Title: Chlamydomonas reinhardtii EF-hand domain-containing protein (CHLRE_14g618750v5)

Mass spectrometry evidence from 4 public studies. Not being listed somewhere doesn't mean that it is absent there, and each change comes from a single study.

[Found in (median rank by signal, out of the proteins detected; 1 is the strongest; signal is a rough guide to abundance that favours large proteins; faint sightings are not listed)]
cultured cells [rank 5700 of 9200 (2 studies, 5000 to 6500)]

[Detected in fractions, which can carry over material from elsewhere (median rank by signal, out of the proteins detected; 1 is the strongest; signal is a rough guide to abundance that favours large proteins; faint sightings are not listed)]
cilia [rank 150 of 1100 (1 study)]
cultured cells, cilia [rank 190 of 820 (1 study)]